# Zinc finger protein ubi-d4 (Dpf2), Mus musculus

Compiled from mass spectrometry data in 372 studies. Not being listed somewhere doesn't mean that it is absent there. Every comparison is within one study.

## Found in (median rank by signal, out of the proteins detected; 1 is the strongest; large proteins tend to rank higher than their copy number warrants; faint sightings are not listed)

CGR8 cells  rank 830 of 6000 (1 study)
preMegE bone marrow progenitors  rank 720 of 4200 (1 study)
mast cells  rank 900 of 6600 (1 study)
hematopoietic stem cells  rank 830 of 5100 (2 studies, 610 to 1100)
preCFU-E bone marrow progenitors  rank 850 of 4400 (1 study)
induced regulatory T cells  rank 810 of 3800 (1 study)
bone marrow pro/pre-B cells  rank 900 of 4200 (1 study)
retinal progenitor cells  rank 980 of 4700 (1 study)
J774A.1 cells  rank 1100 of 5900 (1 study)
KP-1 cells  rank 890 of 3600 (1 study)
spleen B cells  rank 1200 of 5900 (2 studies, 1100 to 1200)
posterior presomitic mesoderm  rank 1300 of 7400 (1 study)
B cells  rank 1200 of 6000 (3 studies, 1200 to 1600)
activated CD4+ T cells  rank 1100 of 4600 (2 studies, 950 to 1200)
blood progenitor cells  rank 1500 of 8300 (1 study)
cortical GFP-negative cells  rank 1000 of 3900 (2 studies, 760 to 1300)
marginal zone B cells  rank 1200 of 4900 (1 study)
naive CD4+ T cells  rank 970 of 3500 (4 studies, 820 to 2000)
splenic marginal zone B cells  rank 1200 of 4900 (1 study)
somites  rank 1400 of 7500 (1 study)
neocortex  rank 1200 of 5100 (1 study)
anterior presomitic mesoderm  rank 1500 of 7500 (1 study)
naive CD8+ T cells  rank 1200 of 4700 (2 studies, 720 to 1600)
embryo  rank 1300 of 5700 (1 study)
inhibitory forebrain neurons  rank 1100 of 3800 (1 study)
head  rank 1300 of 5800 (1 study)
LSK hematopoietic stem and progenitor cells  rank 690 of 1500 (1 study)
pre-B cells  rank 1000 of 3000 (2 studies, 790 to 1200)
MIN6 cells  rank 1700 of 8300 (1 study)
E0771 cells  rank 1400 of 6000 (1 study)
KPK cells  rank 1100 of 3700 (1 study)
bone marrow inflammatory monocytes  rank 1600 of 6700 (1 study)
lineage-negative bone marrow cells  rank 1200 of 4000 (1 study)
NCU10K cells  rank 1200 of 3600 (1 study)
hepatoma cells  rank 1900 of 8600 (1 study)
pluripotent stem cells  rank 1700 of 7000 (1 study)
intestinal crypts  rank 1300 of 3800 (2 studies, 930 to 1600)
spleen T cells  rank 1200 of 3300 (1 study)
microglia  rank 1700 of 6300 (7 studies, 1200 to 3700)
colon epithelium (Mus musculus with Citrobacter rodentium)  rank 1700 of 6300 (1 study)
natural killer cells  rank 1400 of 4600 (1 study)
activated B cells  rank 1900 of 7800 (2 studies, 1700 to 2000)
Hoxb8-FL cells  rank 1100 of 2600 (1 study)
cytotoxic T cells  rank 1700 of 6600 (5 studies, 1300 to 2000)
T cells  rank 1500 of 5100 (4 studies, 720 to 1900)
fetal liver HSPCs  rank 1300 of 3800 (1 study)
mammary tumor cells  rank 1100 of 2700 (1 study)
macrophages  rank 1600 of 5500 (2 studies, 1600 to 1700)
cortical cultures  rank 730 of 1100 (1 study)
CD4+ T cells  rank 1700 of 6100 (9 studies, middle half 1400 to 2000)
Neuro-2a cells  rank 1900 of 6900 (3 studies, 1600 to 2900)
CD8+ T cells  rank 1900 of 6600 (13 studies, middle half 1700 to 2100)
Th2 cells  rank 2000 of 7200 (2 studies, 1700 to 2200)
lung fibroblasts  rank 1900 of 7100 (1 study)
AML cells  rank 1800 of 5600 (1 study)
renal proximal tubule cells  rank 1100 of 2000 (1 study)
Hoxb8 progenitor cells  rank 1700 of 4800 (1 study)
leukemia stem cells  rank 1900 of 6100 (2 studies, 1300 to 2400)
MutuDC cells  rank 1900 of 6400 (1 study)
neuroblastoma tumor  rank 2200 of 8200 (2 studies)
embryonic stem cells  rank 1700 of 5000 (25 studies, middle half 1500 to 2200)
splenic CD4+ T cells  rank 1000 of 1700 (1 study)
gastruloids  rank 1800 of 5000 (1 study)
spleen  rank 2300 of 7800 (8 studies, middle half 1700 to 3000)
muscle stem cells  rank 2000 of 5900 (2 studies, 1900 to 2100)
kidney glomerulus  rank 2500 of 8800 (1 study)
thymus  rank 2400 of 7900 (2 studies, 1700 to 3000)
blood basophils  rank 1600 of 3700 (1 study)
skin fibroblasts  rank 2000 of 5400 (1 study)
colon epithelial cells  rank 2100 of 5800 (4 studies, 1900 to 3000)
blood myeloid cells  rank 2100 of 6000 (1 study)
spinal cord stem cell cultures  rank 1900 of 4900 (1 study)
splenic red pulp macrophages  rank 2200 of 6400 (1 study)
T-cell blasts  rank 1800 of 4100 (1 study)
lung adenocarcinoma cells  rank 2100 of 5500 (1 study)
mIMCD-3 cells  rank 2000 of 5100 (2 studies, 1700 to 2300)
MEF cells  rank 2100 of 5100 (1 study)
jejunum  rank 2400 of 6700 (2 studies, 2200 to 2600)
glomerular endothelial cells  rank 1800 of 4000 (1 study)
LLC cells  rank 2200 of 5500 (1 study)
femur  rank 2300 of 6200 (1 study)
Th17 cells  rank 2000 of 4600 (2 studies, 1900 to 2100)
tenocytes  rank 2300 of 6200 (1 study)
forearm bone  rank 2400 of 6400 (1 study)
hematopoietic progenitor cells  rank 2400 of 6600 (1 study)
bone marrow monocytes  rank 1900 of 4100 (1 study)
lung neutrophils  rank 2000 of 4200 (1 study)
activated splenocytes  rank 2200 of 5000 (1 study)
lymph node T cells  rank 2500 of 7000 (1 study)
pancreatic epithelial cells  rank 2200 of 5400 (1 study)
small intestine epithelium  rank 2000 of 4200 (2 studies, 1700 to 2300)
glomeruli  rank 3000 of 9700 (1 study)
pelvis  rank 2400 of 6100 (1 study)
activated T cells  rank 1500 of 2300 (1 study)
immortalized bone marrow-derived macrophages  rank 2100 of 4400 (5 studies, 1500 to 2600)
AML12 cells  rank 2000 of 4100 (3 studies, 1700 to 3100)
glomerulus  rank 2500 of 6300 (3 studies, 1600 to 2700)
kidney medullary cells  rank 2100 of 4200 (1 study)
mesangial cells  rank 1900 of 3500 (1 study)
astrocytes  rank 2600 of 6800 (2 studies, 950 to 4300)
pancreatic cancer cells  rank 2700 of 7100 (1 study)
embryonic cerebral cortex  rank 2500 of 6200 (2 studies, 2500 to 2600)
liver-recruited macrophages  rank 2200 of 4600 (1 study)
intestinal epithelial cells  rank 2800 of 7300 (1 study)
colon (Mus musculus with Citrobacter rodentium)  rank 2200 of 4700 (1 study)
BMA3.1A7 cells  rank 2400 of 5500 (1 study)
embryonic fibroblasts  rank 2500 of 5900 (22 studies, middle half 2200 to 2700)
intestinal organoids  rank 2400 of 5300 (2 studies, 2100 to 2700)
tail tendon  rank 1600 of 2300 (1 study)
iKras PDAC cells  rank 2400 of 5100 (1 study)
lung  rank 2600 of 6300 (13 studies, middle half 2200 to 3200)
pancreatic cancer organoids  rank 2400 of 5100 (1 study)
Ba/F3 cells  rank 2400 of 4900 (3 studies, 1700 to 2700)
spermatocytes  rank 2900 of 7000 (1 study)
fibroblasts  rank 2700 of 6400 (2 studies, 1900 to 3600)
bone marrow neutrophils  rank 2200 of 4100 (2 studies, 2000 to 2400)
RAW264.7 cells  rank 2500 of 5300 (3 studies, 1300 to 2500)
NIH-3T3 cells  rank 2400 of 4900 (7 studies, 1500 to 3200)
peritoneal macrophages  rank 2800 of 6800 (1 study)
cultured microglia  rank 2900 of 7000 (1 study)
ML-1 cells  rank 2900 of 7000 (1 study)
podocytes  rank 3000 of 7400 (1 study)
spinal cord neural stem cells  rank 2600 of 5400 (1 study)
Hoxb8-derived macrophages  rank 2600 of 5100 (2 studies, 2300 to 2800)
hepatocytes  rank 2900 of 6600 (3 studies, 1500 to 4600)
calvaria  rank 2400 of 4600 (1 study)
ovary  rank 3000 of 6900 (2 studies, 2700 to 3300)
lung tumor  rank 2500 of 5000 (2 studies, 1300 to 3800)
primary neurons  rank 3400 of 9200 (1 study)
B16 cells  rank 2700 of 5600 (1 study)
small cell lung cancer cells  rank 2700 of 5700 (1 study)
intestine  rank 3200 of 7800 (2 studies, 2300 to 4100)
γδT17 cells  rank 2800 of 6100 (1 study)
spermatogonia  rank 2800 of 5900 (2 studies, 2600 to 3100)
paw skin  rank 3100 of 6900 (2 studies, 2900 to 3300)
bone marrow-derived macrophages  rank 2900 of 6200 (7 studies, 2000 to 3700)
liver sinusoidal endothelial cells  rank 3000 of 6500 (1 study)
cortical neurons (Mus musculus with West Nile virus)  rank 2600 of 4800 (1 study)
IMG microglial cells  rank 3300 of 7700 (2 studies, 3100 to 3500)
immortalized macrophages  rank 2700 of 4900 (1 study)
embryo head  rank 3400 of 7400 (1 study)
Hoxb8-derived neutrophils  rank 2500 of 3900 (1 study)
blastocyst  rank 2600 of 4400 (3 studies, 2200 to 2800)
LM3 cells  rank 3000 of 5800 (1 study)
neural stem cells  rank 2500 of 4000 (3 studies, 2100 to 3600)
sublingual gland  rank 2500 of 3900 (1 study)
preosteoclasts  rank 3000 of 5600 (1 study)
ileum  rank 3200 of 6100 (1 study)
liver endothelial cells  rank 2600 of 4100 (1 study)
round spermatids  rank 3500 of 7000 (1 study)
BV-2 cells  rank 3300 of 6200 (3 studies, 2100 to 3400)
heart  rank 3300 of 6000 (2 studies, 2300 to 4200)
distal colon  rank 3200 of 6000 (1 study)
Paneth cells (Mus musculus with Salmonella enterica)  rank 2800 of 4600 (1 study)
Paneth cells  rank 2900 of 4600 (1 study)
bEnd.3 cells  rank 3100 of 5300 (2 studies, 2900 to 3400)
Pfa1 cells  rank 2800 of 4100 (1 study)
CLU177 cells  rank 2800 of 4100 (1 study)
stomach  rank 3900 of 8000 (2 studies, 3600 to 4300)
cardiac outflow tract  rank 3500 of 6200 (1 study)
forebrain  rank 3900 of 7600 (1 study)
thoracic aorta  rank 4000 of 7900 (1 study)
C2C12 cells  rank 3500 of 6100 (2 studies, 3100 to 3900)
GT1-7 cells  rank 2900 of 4200 (1 study)
cortical neurons  rank 3500 of 6000 (5 studies, 190 to 4300)
primary myoblasts  rank 3200 of 5000 (2 studies, 2400 to 4000)
pancreatic islets  rank 3800 of 7200 (4 studies, 3100 to 5700)
forebrain excitatory neurons  rank 3100 of 4700 (1 study)
proximal colon  rank 3500 of 5900 (1 study)
spinal cord macrophages  rank 4200 of 8400 (1 study)
dorsal root ganglion  rank 4300 of 8800 (2 studies, 4300 to 4400)
heart left ventricle  rank 3300 of 5000 (1 study)
retina  rank 3600 of 5800 (3 studies, 1500 to 3800)
calvarial osteoblasts  rank 3300 of 4800 (1 study)
peritoneal exudate cells  rank 3300 of 4700 (1 study)
Hepa 1-6 cells  rank 3800 of 6100 (2 studies, 2700 to 4800)
testis  rank 4400 of 8400 (3 studies, 4100 to 5400)
visceral adipose tissue  rank 3800 of 6300 (2 studies, 1600 to 6000)
cerebellum  rank 3400 of 5000 (2 studies, 2200 to 4600)
liver  rank 3900 of 6500 (22 studies, middle half 3200 to 4500)
hippocampus  rank 4200 of 7300 (3 studies, 3700 to 4300)
diaphragm  rank 3900 of 6100 (1 study)
kidney  rank 4500 of 7900 (5 studies, 3200 to 6300)
brain endothelial cells  rank 4000 of 6400 (2 studies, 3600 to 4500)
B16-F10 cells  rank 4400 of 7400 (1 study)
gonadal white adipocytes  rank 4500 of 7600 (1 study)
cerebral cortex  rank 4300 of 6800 (5 studies, 3000 to 4900)
large intestine  rank 4500 of 7300 (1 study)
pancreas  rank 4600 of 7400 (2 studies, 4000 to 5300)
thalamus  rank 5100 of 8800 (1 study)
striatum  rank 4800 of 7700 (2 studies, 4500 to 5000)
colon  rank 5200 of 8800 (3 studies, 3900 to 5200)
adipose tissue  rank 4500 of 6500 (1 study)
skeletal muscle  rank 4800 of 7500 (2 studies, 3800 to 5900)
brain  rank 5100 of 7800 (5 studies, 4400 to 6600)
spinal cord  rank 4800 of 6900 (1 study)

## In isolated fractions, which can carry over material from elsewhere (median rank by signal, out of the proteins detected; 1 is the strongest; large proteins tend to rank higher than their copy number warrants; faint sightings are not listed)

embryonic fibroblasts, chromatin gradient fraction 2  rank 83 of 1900 (1 study)
early differentiated embryonic stem cells, chromatin  rank 500 of 4200 (1 study)
embryonic stem cells, nuclear extract  rank 480 of 3200 (2 studies, 460 to 500)
embryonic stem cells, chromatin  rank 520 of 3500 (5 studies, 360 to 720)
embryonic stem cells, nucleus  rank 640 of 4900 (2 studies, 560 to 710)
embryonic stem cells, mitotic chromosomes  rank 520 of 3100 (1 study)
pluripotent stem cells, chromatin  rank 700 of 5600 (1 study)
epiblast stem cells, chromatin  rank 670 of 4000 (1 study)
C2C12 cells, nucleus  rank 820 of 5800 (1 study)
forebrain excitatory neurons, nucleus  rank 510 of 2100 (1 study)
iKras PDAC cells, OOPS organic phase  rank 660 of 2600 (1 study)
brain, pericentric heterochromatin  rank 710 of 2800 (1 study)
liver, pericentric heterochromatin  rank 620 of 2100 (1 study)
iKras PDAC cells, RNA-bound proteins (OOPS interface)  rank 640 of 2200 (1 study)
bone marrow, cytoplasm  rank 2000 of 7300 (1 study)

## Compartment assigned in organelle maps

nucleus, including nuclear pore complex  cortical neurons
nuclear chromatin  E14TG2a cells
chromatin  E14TG2a cells

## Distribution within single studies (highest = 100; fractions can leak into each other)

blastocyst 100, morula 78, 8-cell embryo 54, late 1-cell embryo 40, down to MII oocytes 17
microglia 100, cultured microglia 20, BV-2 cells 14
paw skin 100, dorsal root ganglion 67, dorsal spinal cord 39, sciatic nerve 28
fractions of neural stem cells: nucleus 100, whole 18, cytosol 4

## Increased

8-cell embryo vs 4-cell embryo — mouse oocytes and preimplantation embryos — 1.8× (n=3)
blastocyst vs full-grown oocyte — blastocysts from C57BL/6J female x PWK/PhJ male mice, cultured in vitro from 8-cell embryos vs full-grown oocytes of C57BL/6J female mice — quantified only in Blastocyst (n=2)
wild-type C. rodentium-attached cells (6 dpi) vs uninfected — EpCAM+ colonic epithelial cells sorted from distal colon of C57BL/6 mice — 1.5× (n=3)
CRM12 C. rodentium-attached cells (6 dpi) vs uninfected — EpCAM+ colonic epithelial cells sorted from distal colon of C57BL/6 mice — 1.4× (n=3)
Ndufs4 knockout vs non-targeting control — allograft tumors of mouse melanoma cells grown in C57BL/6 mice — 1.3× (n=4)

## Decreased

activated vs naive — primary B cells from mouse lymph nodes — 1.8× (n=3)
anti-CD40 (40 h) vs naive — B cells purified from lymph nodes of adult C57BL/6 mice — 1.5× (n=3)
anti-CD40 + IL-4 (40 h) vs naive — B cells purified from lymph nodes of adult C57BL/6 mice — 2.3× (n=3)
anti-IgM (40 h) vs naive — B cells purified from lymph nodes of adult C57BL/6 mice — 1.9× (n=3)
anti-IgM + anti-CD40 (40 h) vs naive — B cells purified from lymph nodes of adult C57BL/6 mice — 2× (n=3); this study has 2 more such comparisons
leukemia with heterozygous mutant IL7R vs control pro/pre-B cells — sorted CD45-intermediate B220-intermediate IgM-negative pro- and pre-B cell precursors from bone marrow of mice — 1.5× (n=3)
CD3/CD28 stimulation for 48 h vs not stimulated, Foxk1 knockout — CD8+ T cells from wild-type mice — 1.7× (n=4)
day 4 neutrophils vs day 0 progenitors, control cells — neutrophils differentiated from mouse Hoxb8 cells for 4 days vs mouse Hoxb8 cell-derived progenitors, before differentiation — 1.5× (n=3)
differentiated enterocyte-like state (Wnt inhibition with IWP-2) vs crypt-like state (Wnt stimulation with CHIR99021) — mini-gut organoids grown from mouse Lgr5+ intestinal stem cells in Matrigel — 1.6× (n=3)
differentiated (Wnt inhibition, IWP-2) vs crypt-like (Wnt stimulation, CHIR99021) — mini-gut organoids grown in Matrigel from mouse Lgr5+ intestinal stem cells — 1.7× (n=3)
4 weeks vs 1 week of age — kidney of C57BL/6J mice — 2.6× (n=10)
osmotic stress (sucrose 450 mosm/L, 24 h) vs control medium, both mock transfected — mouse embryonic fibroblast (MEF) cells — 1.5× (n=5)
osmotic stress (sucrose 450 mosm/L, 24 h) vs control medium, both Bpgm knockdown — mouse embryonic fibroblast (MEF) cells — 1.5× (n=5)
E15.5 vs E14 — neocortex lysate of CD-1 mice — 2.1× (n=3)
valinomycin vs vehicle — mouse NIH-3T3 fibroblasts — 5.1× (n=3)
cycloheximide vs control — mouse NIH/3T3 fibroblasts — 1.9× (n=4)
postnatal day 10 vs day 5 — oocytes isolated from mouse ovaries — 1.5× (n=6)
postnatal day 15 vs day 10 — oocytes isolated from mouse ovaries — 4× (n=6)
beta-cell Vps41 knockout vs floxed control — pancreatic islets of female mice — 1.5× (n=3)
ERK inhibitor (24 h) vs DMSO — primary myoblasts isolated from mouse gastrocnemius muscle and expanded in culture — 2.1× (n=3)
cold (5 °C) vs thermoneutral (30 °C), 3 weeks — subcutaneous white adipose tissue of male C57BL/6J mice — 1.6× (n=5)

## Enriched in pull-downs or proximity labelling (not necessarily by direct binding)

anti-GR pull-down vs IgG pull-down, in wild-type cells — anti-GR ChIP pull-downs from mouse embryonic fibroblasts — quantified only in wild-type GR (n=3)
EdU pulse-chase (2 h) vs DMSO control with 2 h chase — streptavidin pull-downs of EdU-labelled DNA-bound proteins from murine polyomavirus-infected C57 mouse embryonic fibroblasts — 4.9× (n=5)
CBX7 reader-BASU pull-down vs nuclear BASU alone — streptavidin pull-downs of nuclear lysates from mouse embryonic stem cells expressing BASU-tagged constructs — 2.2× (n=4)
flow-sorted mitotic chromosomes vs mitotic lysate pellet — mitotic lysate pellet of metaphase-arrested mouse E14Tg2a embryonic stem cells — 4.7× (n=3)
anti-ARID1A pull-down vs rabbit IgG control — anti-ARID1A pull-downs from mouse embryonic stem cells vs anti-rabbit IgG pull-downs from mouse embryonic stem cells — 560× (n=3)
Smarca5-FLAG pull-down vs untagged wild-type control pull-down — anti-FLAG pull-downs from nuclear lysates of mouse embryonic stem cells — quantified only in Smarca5-FLAG (n=3)
anti-ESRRB IP vs control antibody IP, asynchronous cells — control-antibody and anti-ESRRB chromatin immunoprecipitates from crosslinked mouse E14 embryonic stem cells — quantified only in Asyn ESRRB IP (n=3)
biotin-labelled p300 proximity pull-down vs no-biotin control — streptavidin pull-downs from mouse embryonic stem cells expressing a p300 proximity-labelling fusion — quantified only in Plus biotin (n=6)
biotin-labelled p300 proximity pull-down vs no-biotin control — streptavidin pull-downs from mouse gastruloids expressing a p300 proximity-labelling fusion — 4.9× (n=3)
GR ChIP vs IgG ChIP, high-fat diet — anti-GR chromatin pull-downs from liver of mice on a high-fat diet vs anti-IgG chromatin pull-downs from liver of mice on a high-fat diet — quantified only in HF GR (n=3)
wild-type Cplx4 peptide pull-down vs SNARE-binding-deficient mutant Cplx4 peptide pull-down — Cplx4 peptide affinity purifications from detergent extracts of adult mouse retina — 2.5× (n=6, technical repeats)

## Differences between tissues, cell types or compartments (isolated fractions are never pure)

dorsal spinal cord vs dorsal root ganglia — Mus musculus — 1.6× lower (n=6)
villi vs crypts, both pair-fed — Mus musculus — 1.6× lower (n=7)
nucleus vs whole cell input — mouse neural stem cells — 5.5× higher (n=4)
nucleus vs cytosol — mouse neural stem cells — 21× higher (n=4)
podocytes vs endothelial cells — Mus musculus — 3.5× lower (n=5)
TIS vs parental cell lysate — Mus musculus T-cell blasts — quantified only in CD4 T cells (n=3)
exosomes vs parental cell lysate — Mus musculus T-cell blasts — 2.3× lower (n=3)
CD8+ vs CD4+ T-cell blast lysate — Mus musculus T-cell blasts — 1.9× lower (n=3)

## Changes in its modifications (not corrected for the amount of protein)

S142 phosphorylation (Q61103): chronic insulin vs untreated, both insulin-stimulated — mouse 3T3-L1 adipocytes differentiated in culture — 1.9× higher (n=4)
S142 phosphorylation (Q61103): dexamethasone vs untreated, both insulin-stimulated — mouse 3T3-L1 adipocytes differentiated in culture — 1.6× higher (n=4)
S142 phosphorylation (Q61103): antimycin A vs untreated, both insulin-stimulated — mouse 3T3-L1 adipocytes differentiated in culture — 2× higher (n=4)
S142 phosphorylation (Q61103): dexamethasone vs untreated, both unstimulated — mouse 3T3-L1 adipocytes differentiated in culture — 2× higher (n=4)
S142 phosphorylation (Q61103): antimycin A vs untreated, both unstimulated — mouse 3T3-L1 adipocytes differentiated in culture — 2.2× higher (n=4)
S142 phosphorylation (Q61103): ruxolitinib and EPO vs EPO alone, wild-type JAK2 — mouse Ba/F3 pro-B cells expressing JAK2 — 2× higher (n=4)
S142 phosphorylation (Q61103): quizartinib (24 h) vs untreated — mouse Ba/F3 cells expressing FLT3-ITD with the insertion in the juxtamembrane domain — 1.9× higher (n=4)
S142 phosphorylation (UID22488): 1 Gy X-rays vs unirradiated, 5 min after irradiation — mouse IB10 embryonic stem cells — 1.5× higher (n=6)
S142 phosphorylation (UID22488): 0.1 Gy X-rays vs unirradiated, 24 h after irradiation — mouse IB10 embryonic stem cells — 1.6× higher (n=6)
S244 phosphorylation (Q61103): LY2090314 (100 nM, 20 min) vs DMSO — mouse 3T3-L1 adipocytes differentiated in culture — 2.1× higher (n=4)
S244 phosphorylation (Q61103): JAK2 V617F vs wild-type JAK2, both untreated — mouse Ba/F3 pro-B cells expressing JAK2 — 8.5× lower (n=4)
S244 phosphorylation (Q61103): EPO vs untreated, wild-type JAK2 — mouse Ba/F3 pro-B cells expressing JAK2 — 3.4× lower (n=4)
S244 phosphorylation (Q61103): ruxolitinib and EPO vs EPO alone, wild-type JAK2 — mouse Ba/F3 pro-B cells expressing JAK2 — 3.4× higher (n=4)
T176 phosphorylation (Q61103): quizartinib (24 h) vs untreated — mouse Ba/F3 cells expressing FLT3-ITD with the insertion in the juxtamembrane domain — 2.6× lower (n=4)
T176 phosphorylation (Q61103): Fgfr2 lacking exon 18 overexpression vs GFP — mouse NMuMG mammary epithelial cells stably expressing the indicated construct — 1.7× lower (n=4)
T248 phosphorylation (Q61103): JAK2 V617F vs wild-type JAK2, both untreated — mouse Ba/F3 pro-B cells expressing JAK2 — 7.6× lower (n=4)
T248 phosphorylation (Q61103): EPO vs untreated, wild-type JAK2 — mouse Ba/F3 pro-B cells expressing JAK2 — 3.8× lower (n=4)
T248 phosphorylation (Q61103): ruxolitinib and EPO vs EPO alone, wild-type JAK2 — mouse Ba/F3 pro-B cells expressing JAK2 — 3.7× higher (n=4)
T248 phosphorylation (Q61103): HBSS starvation (1 h) vs fed DMEM, in ULK1-re-expressing cells — ULK1/ULK2 double knockout mouse embryonic fibroblasts — 1.9× lower (n=5)
T248 phosphorylation (Q61103): 72 h of epiblast-like cell induction vs untreated — mouse embryonic stem cells (E14TG2a) differentiated towards epiblast-like cells — 3× higher (n=4)